TG 18:2_34:4

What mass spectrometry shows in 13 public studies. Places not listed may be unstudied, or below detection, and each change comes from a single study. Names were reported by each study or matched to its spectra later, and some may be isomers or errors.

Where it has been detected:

- blood plasma (Homo sapiens) [4 studies]
- liver (Mus musculus) [2 studies]
- blood serum (Homo sapiens) [1 study]
- umbilical cord blood plasma (Homo sapiens) [1 study]
- liver tumor (Mus musculus) [1 study]
- blood plasma (Mus musculus) [1 study]
- white adipose tissue (Myotis lucifugus) [1 study]
- liver (Rattus norvegicus) [1 study]

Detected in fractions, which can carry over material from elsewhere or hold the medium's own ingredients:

- SH-SY5Y cells, endolysosomes (Homo sapiens) [1 study]

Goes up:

- long-chain triglyceride ketogenic diet vs control diet [plasma of mice bearing A375 human melanoma xenografts]: 3x (n=11)
- LCT-MCT ketogenic diet vs control diet [plasma of mice bearing A375 human melanoma xenografts]: 2.5x (n=10)
- long-chain triglyceride ketogenic diet vs control diet [plasma of mice bearing WM3000 human melanoma xenografts]: 5x (n=12)
- LCT-MCT ketogenic diet vs control diet [plasma of mice bearing WM3000 human melanoma xenografts]: 4.6x (n=12)
- TLR2 ligand (48 h) vs no ligand, both preloaded with acetylated LDL [bone marrow-derived macrophages from male C57BL/6J mice]: 1.9x (n=4)
- TLR3 ligand (48 h) vs no ligand, both preloaded with acetylated LDL [bone marrow-derived macrophages from male C57BL/6J mice]: 7.4x (n=4)
- TLR4 ligand (48 h) vs no ligand, both preloaded with acetylated LDL [bone marrow-derived macrophages from male C57BL/6J mice]: 26x (n=4)
- TLR7 ligand (48 h) vs no ligand, both preloaded with acetylated LDL [bone marrow-derived macrophages from male C57BL/6J mice]: 18x (n=4)
- TLR9 ligand (48 h) vs no ligand, both preloaded with acetylated LDL [bone marrow-derived macrophages from male C57BL/6J mice]: 2.4x (n=4)

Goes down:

- chronic 10% CCl4 vs olive oil control [liver of adult male mice]: 2.1x (n=6)